I79_014850 – Poly [ADP-ribose] polymerase in Cricetulus griseus

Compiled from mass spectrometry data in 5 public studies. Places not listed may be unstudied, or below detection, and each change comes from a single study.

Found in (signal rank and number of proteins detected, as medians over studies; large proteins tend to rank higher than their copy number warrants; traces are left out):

  CHO-K1GS cells [no. 320 of 4700 (1 study)]
  CHO-K1 cells [no. 340 of 3700 (4 studies, 89 to 960)]

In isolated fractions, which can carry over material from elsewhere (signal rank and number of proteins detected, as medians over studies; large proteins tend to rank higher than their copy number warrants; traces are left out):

  CHO cells, subcellular fractions pooled [no. 1000 of 4600 (1 study)]

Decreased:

  stationary phase (168 h) vs exponential growth phase (96 h) [non-antibody-producing CHO-K1GS cells grown in shake-flask culture]: 1.6× (n=4)